Title: LCMT1 Leucine carboxyl methyltransferase 1 in Homo sapiens (entries 1 to 273 of 546)

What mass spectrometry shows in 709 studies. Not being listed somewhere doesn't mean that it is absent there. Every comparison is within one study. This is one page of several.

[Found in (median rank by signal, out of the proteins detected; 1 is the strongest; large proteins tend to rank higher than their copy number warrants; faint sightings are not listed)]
- pelvis bone marrow; #210 of 5500 (1 study)
- 2-cell embryo; #380 of 6100 (1 study)
- germinal vesicle oocytes; #380 of 6000 (1 study)
- skull bone marrow; #340 of 4300 (1 study)
- vertebra bone marrow; #520 of 5400 (1 study)
- oocytes; #380 of 1900 (1 study)
- perirhinal cortex; #730 of 4900 (1 study)
- lymphoma cell lines; #1000 of 9100 (1 study)
- blood; #670 of 3400 (1 study)
- neurons; #960 of 5800 (1 study)
- entorhinal cortex; #910 of 4800 (1 study)
- medulloblastoma tumor; #1200 of 8300 (1 study)
- oral squamous cell carcinoma; #900 of 4600 (1 study)
- double-positive cells; #1100 of 5800 (1 study)
- midbrain organoids; #1100 of 6300 (1 study)
- HCT-15 cells; #1100 of 5400 (1 study)
- skin organoid epidermis; #1300 of 7100 (1 study)
- soleus muscle; #950 of 3600 (1 study)
- iPSC-derived neurons; #1400 of 6900 (5 studies, 500 to 1700)
- iPSC-derived dopaminergic neurons; #1600 of 8800 (1 study)
- frontal cortex; #1300 of 5500 (2 studies, 1100 to 1400)
- Huh7 cells (Homo sapiens with Severe acute respiratory syndrome coronavirus 2); #1200 of 4200 (1 study)
- sperm; #1300 of 5000 (5 studies, 1200 to 1700)
- NCI-H660 cells; #1800 of 9500 (1 study)
- KM12C cells; #1600 of 6800 (1 study)
- medulloblastoma; #1700 of 7700 (2 studies, 1200 to 2200)
- differentiated neural progenitor cells; #1500 of 5900 (1 study)
- MAST109 cells; #1800 of 8700 (1 study)
- patient-derived tumoroids; #1600 of 6600 (1 study)
- trophoblast stem cells; #1400 of 5200 (2 studies, 1200 to 1600)
- blastocyst; #1500 of 5800 (1 study)
- SK-N-SH cells (Homo sapiens with Severe acute respiratory syndrome coronavirus 2); #1300 of 4600 (1 study)
- induced neurons; #1600 of 5900 (5 studies, 810 to 1800)
- embryoid bodies; #1700 of 7200 (1 study)
- Merkel cell carcinoma xenograft tumor (Homo sapiens with Mus musculus); #2100 of 11000 (1 study)
- KM12SM cells; #1700 of 6700 (1 study)
- brain; #1400 of 4900 (4 studies, 880 to 1900)
- SK-MEL-28 cells; #2100 of 11000 (1 study)
- organotypic epidermis; #1700 of 6700 (1 study)
- NT2-D1 cells; #1400 of 4800 (1 study)
- iPSC-derived retinal pigment epithelium; #1800 of 7600 (1 study)
- heart left ventricle; #1500 of 5500 (3 studies, 1300 to 3200)
- trophectoderm-like cells; #1900 of 8600 (1 study)
- iPSC-derived cardiomyocyte differentiation culture; #1400 of 4400 (1 study)
- SK-MEL-2 cells; #1700 of 6600 (1 study)
- HCC1937 cells; #1400 of 4100 (1 study)
- Mast97 cells; #2000 of 8700 (1 study)
- CA1 region of hippocampus; #1600 of 5300 (1 study)
- prefrontal cortex; #1600 of 5100 (2 studies, 650 to 2500)
- lens; #690 of 980 (1 study)
- tonsil; #1600 of 5000 (1 study)
- MDA-MB-415 cells; #1400 of 4000 (1 study)
- cervical squamous cell carcinoma cells; #1800 of 6300 (1 study)
- iPSC-derived midbrain progenitor cells; #1900 of 6700 (1 study)
- mammary xenograft tumor (Homo sapiens with Mus musculus); #2000 of 8100 (1 study)
- iPSC-derived astrocytes (Homo sapiens with JC polyomavirus); #2000 of 7600 (1 study)
- adrenal gland; #1900 of 6900 (2 studies, 1800 to 2000)
- cortical organoids; #1600 of 4900 (4 studies, 1200 to 1800)
- KCNR cells; #2100 of 8700 (1 study)
- cancer cell lines; #1900 of 6900 (2 studies, 1300 to 2600)
- exocrine pancreas; #1900 of 6700 (1 study)
- iPSC-derived neural cells; #2100 of 8300 (1 study)
- temporal cortex; #1600 of 4800 (2 studies, 1500 to 1700)
- telencephalic organoids; #1800 of 5900 (1 study)
- iPSC-derived midbrain dopaminergic neurons; #1900 of 6800 (2 studies, 1700 to 2100)
- middle temporal gyrus; #1300 of 3200 (1 study)
- iPSC-derived cortical neurons; #1700 of 5500 (2 studies, 1300 to 2200)
- OVSAHO cells; #1700 of 5000 (1 study)
- substantia nigra; #1700 of 5000 (2 studies, 1300 to 2100)
- kidney tubular epithelial cells; #2300 of 9200 (1 study)
- skull; #1700 of 5100 (1 study)
- induced pluripotent stem cells; #2100 of 7700 (15 studies, middle half 1800 to 2900)
- CaOV3 cells; #1700 of 5000 (1 study)
- epidermis of skin equivalent; #1500 of 3700 (1 study)
- AC16 cells (Homo sapiens with Severe acute respiratory syndrome coronavirus 2); #1600 of 4400 (1 study)
- NCI-H1975 cells; #2100 of 7900 (1 study)
- EGI-1 cells; #1800 of 5800 (1 study)
- OV81.2 cells; #2100 of 7200 (1 study)
- trigeminal ganglion; #1200 of 2300 (1 study)
- glioblastoma cells; #2100 of 7200 (3 studies, 1400 to 3300)
- T47D cells; #1700 of 4800 (5 studies, 1100 to 2600)
- NIH:OVCAR-3 cells; #1700 of 4900 (1 study)
- sensorimotor cortex; #1400 of 3200 (1 study)
- osteoblasts; #2100 of 7100 (1 study)
- cerebral organoids; #1900 of 6100 (7 studies, 1300 to 2700)
- U-87 MG cells; #2200 of 7400 (3 studies, 660 to 3100)
- hippocampal graft (Homo sapiens with Mus musculus); #2200 of 7600 (1 study)
- NCI-H2030 cells; #2000 of 6200 (1 study)
- HaCaT cells (Homo sapiens with Human alphaherpesvirus 1); #1900 of 5800 (1 study)
- pancreatic islets; #2100 of 6900 (1 study)
- MRC-5 cells; #2000 of 5900 (1 study)
- PeTa cells; #1600 of 3700 (1 study)
- Ishikawa cells; #2100 of 6800 (1 study)
- Jurkat cells; #2100 of 6500 (15 studies, middle half 1600 to 2600)
- JeKo-1 cells; #1900 of 5500 (1 study)
- myocardium; #2000 of 6000 (1 study)
- MRC-5 cells (Homo sapiens with Simian adenovirus Y25 with Severe acute respiratory syndrome coronavirus 2); #2000 of 5900 (1 study)
- KURAMOCHI cells; #1800 of 5100 (1 study)
- brainstem; #1600 of 4000 (1 study)
- white matter; #1600 of 3600 (3 studies, 1200 to 1900)
- A2780 cells; #2200 of 7300 (3 studies, 1500 to 3500)
- IGROV1 cells; #1900 of 5200 (1 study)
- ES-2 cells; #1800 of 4800 (1 study)
- luminal progenitor cells; #2000 of 5800 (1 study)
- breast tumor; #1800 of 4700 (4 studies, 1600 to 2800)
- MFM223 and MDA-MB-231 cells; #2200 of 6900 (1 study)
- vertebra; #2000 of 5700 (1 study)
- Purkinje cells; #1500 of 3400 (1 study)
- cerebral cortex; #2000 of 5500 (5 studies, 1300 to 2300)
- SUM159PT cells; #2200 of 6800 (2 studies, 1900 to 2500)
- neural stem cells; #2500 of 8400 (2 studies, 2200 to 2700)
- left ventricle; #1900 of 5000 (5 studies, 1400 to 2400)
- osteosarcoma cells; #2300 of 7100 (1 study)
- iPSC-derived myoblasts; #2000 of 5700 (1 study)
- iPSC-derived neuronal cells; #2400 of 7600 (1 study)
- stem cell-derived islets; #1900 of 4700 (1 study)
- A431 cells; #2400 of 7900 (3 studies, 1900 to 5000)
- skeletal muscle fibers; #1300 of 2200 (3 studies, 1300 to 1400)
- H9 embryonic stem cells; #1900 of 4600 (1 study)
- nasal mucosa; #1700 of 4000 (1 study)
- Calu-3 cells (Homo sapiens with Severe acute respiratory syndrome coronavirus 2); #2400 of 7500 (2 studies, 2400 to 2500)
- brain organoids (Homo sapiens with Oropouche virus); #2000 of 5200 (1 study)
- hESC-derived organoids; #2400 of 7200 (1 study)
- colorectal tumor; #2500 of 8000 (2 studies, 660 to 4400)
- LNCaP AI cells; #2300 of 6700 (1 study)
- SK-MEL-147 cells; #2500 of 8000 (1 study)
- ABC-1 cells; #1600 of 3300 (1 study)
- SH-SY5Y cells; #2400 of 7500 (11 studies, middle half 2200 to 2900)
- skin fibroblasts; #2100 of 5700 (3 studies, 1600 to 3200)
- tear fluid; #1500 of 3000 (3 studies, 1200 to 1900)
- NB1 cells; #2600 of 8300 (2 studies, 2300 to 2900)
- WaGa cells (Homo sapiens with Merkel cell polyomavirus); #1800 of 4200 (1 study)
- blood outgrowth endothelial cells; #2600 of 8300 (1 study)
- rectal cancer; #1800 of 4000 (1 study)
- pancreatic duct-like organoids; #2100 of 5200 (2 studies, 1900 to 2200)
- liver endothelial cells; #2700 of 8400 (1 study)
- BT-20 cells; #2300 of 6000 (2 studies, 1500 to 3000)
- testis; #2200 of 5700 (1 study)
- pluripotent stem cells; #2200 of 5600 (1 study)
- HEK293T cells; #2300 of 6300 (27 studies, middle half 2000 to 3100)
- GAMG cells; #2500 of 7000 (2 studies, 1600 to 3300)
- MCF7 and T47D cells; #2500 of 7400 (1 study)
- GSC456 glioblastoma stem cells; #2500 of 7000 (1 study)
- interventricular septum; #2200 of 5400 (1 study)
- Flp-In 293 cells; #2600 of 7700 (1 study)
- H1299 cells; #2600 of 7500 (2 studies, 1900 to 3300)
- BLM cells; #2600 of 7700 (1 study)
- lung endothelial cells; #2800 of 8500 (1 study)
- cardiac endothelial cells; #2800 of 8400 (1 study)
- embryonic stem cells; #2700 of 8100 (4 studies, 1900 to 3500)
- mammary epithelial and breast cancer cell lines; #2000 of 4300 (1 study)
- LGG275 astrocytoma cells; #2200 of 5300 (1 study)
- giant cell tumor of bone cells; #2500 of 7000 (1 study)
- ovarian tumor; #2600 of 7300 (3 studies, 2500 to 4400)
- bone marrow mesenchymal stem cells; #2300 of 5500 (2 studies, 2200 to 2400)
- cerebellum; #1900 of 3700 (5 studies, 1700 to 2400)
- exocrine pancreas parenchyma; #2300 of 5900 (1 study)
- right atrium; #2200 of 5200 (2 studies, 2200 to 2300)
- pelvis; #2300 of 5400 (1 study)
- parietal cortex; #1900 of 3700 (1 study)
- BT-474 cells; #2400 of 6100 (3 studies, 2000 to 2600)
- hippocampus; #2000 of 4200 (3 studies, 1500 to 2800)
- MCF-7 cells; #2500 of 6400 (20 studies, middle half 1800 to 2800)
- foreskin fibroblasts; #2600 of 7200 (1 study)
- aortic endothelial cells; #2900 of 8600 (1 study)
- cardiac fibroblasts; #2000 of 3900 (1 study)
- left atrium; #2300 of 5300 (1 study)
- brain endothelial cells; #2900 of 8500 (1 study)
- NCI-H292 cells; #2400 of 6000 (1 study)
- T24 cells; #2800 of 7700 (2 studies, 1900 to 3700)
- iPSC-derived cardiomyocytes; #2500 of 6200 (5 studies, 1500 to 3600)
- placenta barrier model; #2600 of 7000 (1 study)
- olfactory bulb; #1700 of 3000 (2 studies, 1600 to 1800)
- limbal epithelial stem cells; #2000 of 4100 (1 study)
- bone marrow plasma cells; #2400 of 5900 (1 study)
- peripheral blood mononuclear cells; #2400 of 5700 (2 studies, 2200 to 2600)
- stem cell-derived cerebral organoids; #2400 of 5600 (1 study)
- granulosa cells; #2300 of 5200 (2 studies, 2000 to 2500)
- SW480 cells; #2700 of 6900 (7 studies, 1800 to 3900)
- PEO1 cells; #2500 of 6300 (1 study)
- RERF-LC-KJ cells; #1800 of 3300 (1 study)
- skeletal muscle; #1800 of 3200 (7 studies, 1000 to 2100)
- SK-OV-3 cells; #2200 of 4900 (2 studies, 2000 to 2400)
- kidney endothelial cells; #3000 of 8500 (1 study)
- SNU-C5 cells (Homo sapiens with Escherichia coli); #3100 of 9100 (1 study)
- pluripotent stem cell-derived neurons; #2100 of 4100 (1 study)
- dentate gyrus; #2300 of 4900 (1 study)
- skin-derived mast cells; #2100 of 4100 (1 study)
- EBC-1 cells; #2700 of 7100 (1 study)
- skeletal muscle myotubes; #1900 of 3300 (1 study)
- KM12 cells; #2700 of 6700 (1 study)
- colon cancer cells; #2500 of 6100 (1 study)
- MEL202 R625G-DEG cells; #2900 of 7900 (1 study)
- BE(2)-C cells; #2800 of 7400 (1 study)
- IMR-90 cells; #2800 of 7500 (1 study)
- SW620 cells; #2700 of 6800 (3 studies, 1900 to 3000)
- AC16 cells; #2600 of 6500 (2 studies, 1900 to 3400)
- anterior lens capsule; #2400 of 5500 (1 study)
- pancreatic tumor; #3000 of 8200 (2 studies)
- heart; #2200 of 4300 (2 studies, 2100 to 2300)
- PC-3 cells; #2700 of 6900 (7 studies, 1900 to 3800)
- HEK293 Flp-In cells; #3000 of 8400 (1 study)
- H460 cells; #2700 of 6500 (1 study)
- iPSC-derived cardiac cells; #2700 of 6800 (1 study)
- HUVEC; #2900 of 7500 (4 studies, 2800 to 3200)
- MO3.13 cells; #1900 of 3100 (1 study)
- ECRF24 cells; #1900 of 3300 (1 study)
- CD8+ T cells; #1800 of 2900 (1 study)
- iPSC-derived endothelial cells; #2700 of 6700 (1 study)
- cancer-associated fibroblasts; #2700 of 6700 (2 studies, 2300 to 3200)
- neural progenitor cells; #2900 of 7300 (3 studies, 1400 to 2900)
- kidney tubules; #2400 of 5000 (1 study)
- pancreatic neuroendocrine neoplasm; #2800 of 7000 (1 study)
- HepG2 cells; #3000 of 7700 (13 studies, middle half 2700 to 3300)
- LP-1 cells; #3000 of 8100 (1 study)
- tumor; #2700 of 6200 (1 study)
- lung; #3200 of 8800 (3 studies, 3000 to 3200)
- PNT1A cells; #2500 of 5300 (1 study)
- platelets; #2000 of 3500 (3 studies, 1500 to 2400)
- SNU-C5 cells; #3000 of 8000 (1 study)
- GP2d cells; #2700 of 6200 (1 study)
- T2 cells; #2300 of 4700 (1 study)
- OECM-1 cells; #2800 of 6700 (1 study)
- A375R cells; #2600 of 5600 (1 study)
- SNU-423 cells; #2800 of 6600 (1 study)
- neutrophils; #2400 of 5000 (1 study)
- coronary artery smooth muscle cells; #2100 of 3800 (1 study)
- SNU-387 cells; #2700 of 6300 (2 studies, 2500 to 3000)
- thyroid gland; #2200 of 4100 (2 studies)
- LPS141 cells; #2800 of 6600 (1 study)
- temporal lobe; #2100 of 3800 (1 study)
- glioma stem cells; #3200 of 8500 (2 studies, 2000 to 4400)
- LS1034 cells; #3100 of 7900 (1 study)
- A375 cells; #2700 of 6200 (10 studies, middle half 2300 to 2900)
- PSN1 cells; #3300 of 8900 (1 study)
- 1321N1 cells; #3600 of 11000 (1 study)
- HEK293 cells; #3000 of 7100 (29 studies, middle half 2600 to 3500)
- left ventricle myocardium; #1800 of 2700 (1 study)
- HMy2.C1R cells; #3100 of 7700 (1 study)
- A549-hACE2 cells (Homo sapiens with Severe acute respiratory syndrome coronavirus 2); #2900 of 6700 (1 study)
- iPSC-derived astrocytes; #2900 of 6900 (3 studies, 1600 to 4600)
- A549-hACE2 cells; #2900 of 6700 (1 study)
- T cells; #2200 of 3700 (4 studies, 1600 to 3100)
- bronchial epithelial cells; #2600 of 5500 (1 study)
- LNCaP cells; #2900 of 6400 (4 studies, 2600 to 3100)
- Caco-2 cells (Homo sapiens with Severe acute respiratory syndrome coronavirus 2); #2500 of 4900 (1 study)
- MKL-1 cells (Homo sapiens with Merkel cell polyomavirus); #2200 of 3900 (1 study)
- head and neck squamous cell carcinoma tumor; #3400 of 9200 (1 study)
- EA.hy926 cells; #3200 of 7900 (2 studies, 2200 to 4200)
- iPSC-derived podocytes; #2100 of 3400 (1 study)
- cholangiocytes; #3100 of 7500 (1 study)
- choroid plexus organoids; #2900 of 6300 (1 study)
- OPM-2 cells; #3300 of 8100 (1 study)
- bronchial epithelial cells (Homo sapiens with Severe acute respiratory syndrome coronavirus 2); #2700 of 5400 (1 study)
- A673 cells; #2800 of 5900 (2 studies, 2500 to 3100)
- iPSC-derived microglia; #3000 of 6700 (2 studies, 2700 to 3200)
- H441 cells; #3200 of 7700 (2 studies, 3000 to 3300)
- MM.1S cells; #2800 of 6100 (6 studies, 2500 to 3100)
- LS180 cells; #3800 of 11000 (1 study)
- colorectal adenoma; #2600 of 5200 (2 studies, 2100 to 3200)
- skin; #2600 of 5000 (4 studies, 2200 to 3100)
- premotor cortex; #2200 of 3700 (1 study)
- SW1463 cells; #3400 of 8600 (1 study)
- SK-N-BE(2)-C cells; #2500 of 4700 (1 study)
- low-grade serous ovarian carcinoma cell lines; #2700 of 5500 (1 study)
- colon; #2500 of 4500 (4 studies, 1800 to 2900)
- JHOC-5 cells; #3000 of 6900 (2 studies, 1400 to 4700)
- retinal pigment epithelium; #3100 of 7100 (1 study)
- prostate cancer organoids; #3100 of 7100 (1 study)
- medulla oblongata; #2000 of 2900 (1 study)
- bone marrow mesenchymal stromal cells; #2800 of 5800 (1 study)
- bronchial epithelial cells (Homo sapiens with Severe acute respiratory syndrome-related coronavirus); #2700 of 5400 (1 study)
- MOLT-4 cells; #2800 of 5600 (2 studies, 2600 to 2900)